## CAR DC3:0

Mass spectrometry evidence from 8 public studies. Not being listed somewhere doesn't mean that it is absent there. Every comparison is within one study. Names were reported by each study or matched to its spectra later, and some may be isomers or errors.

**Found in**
* blood plasma (Homo sapiens): 2 studies
* cecal contents (Mus musculus): 2 studies
* blood plasma (Mus musculus): 2 studies
* blood plasma (Canis lupus familiaris): 1 study
* blood serum (Mus musculus): 1 study
* cerebral cortex (Mus musculus): 1 study
* portal vein plasma (Mus musculus): 1 study

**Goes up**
* LCT-MCT ketogenic diet vs control diet, in plasma of mice bearing A375 human melanoma xenografts: 1.6-fold (n=10)
* LCT-MCT ketogenic diet vs control diet, in plasma of mice bearing WM3000 human melanoma xenografts: 2.1-fold (n=12)
* high-fat diet (placebo water) vs chow diet, in cecal contents of 129S6/SvEvTac mice: 3.4-fold (n=4)
* 129S1 vs C57BL/6J, in cecal contents of male 129S1 mice fed a high-fat diet vs cecal contents of male C57BL/6J mice fed a high-fat diet: 3.1-fold (n=6)

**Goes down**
* vancomycin vs placebo, both on high-fat diet, in cecal contents of 129S1/SvImJ mice: 1.9-fold (n=4)